**Cationic metabolites detected in male mouse brown adipose tissue after norepinephrine stimulation**

Adult male mice were kept at thermoneutrality and given norepinephrine to activate brown fat thermogenesis, and interscapular brown adipose tissue was collected 30 minutes later. Floxed control mice and tamoxifen-induced adipocyte-specific PGC-1α knockouts are combined; PGC-1α is a coactivator that drives mitochondrial and thermogenic gene programmes. Small polar metabolites were profiled by capillary electrophoresis mass spectrometry, and this set lists those measured as cations.

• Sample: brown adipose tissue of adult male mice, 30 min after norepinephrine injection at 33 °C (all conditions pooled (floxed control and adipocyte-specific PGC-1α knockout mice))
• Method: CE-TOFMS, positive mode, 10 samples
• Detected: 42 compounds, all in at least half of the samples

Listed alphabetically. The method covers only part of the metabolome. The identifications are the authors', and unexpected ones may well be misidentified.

• Adenine
• Adenosine
• Alanine
• Arginine
• Argininosuccinic acid
• Asparagine
• Aspartic acid
• beta-Alanine
• Betaine
• Carnitine
• Carnosine | detected in 7 of 10
• Choline
• Citrulline
• Creatine
• Creatinine
• Cystathionine | detected in 5 of 10
• GABA
• Glutamic acid
• Glutamine
• Glutathione
• Glutathione disulfide
• Guanosine
• Histidine
• Hydroxyproline
• Hypoxanthine
• Inosine
• Isoleucine
• Leucine
• Lysine
• Methionine | detected in 8 of 10
• Ornithine
• Phenylalanine
• Putrescine | detected in 8 of 10
• S-Adenosylhomocysteine
• S-Adenosylmethionine
• Serine
• Spermidine
• Spermine | detected in 8 of 10
• Threonine
• Tryptophan
• Tyrosine
• Valine

Amino acids, creatine and creatinine, carnitine, carnosine, glutathione in reduced and oxidized forms, polyamines and purine nucleosides make up the detected set. Creatine is relevant in brown fat, where a futile creatine cycle can contribute to thermogenesis. The list is not ordered by amount.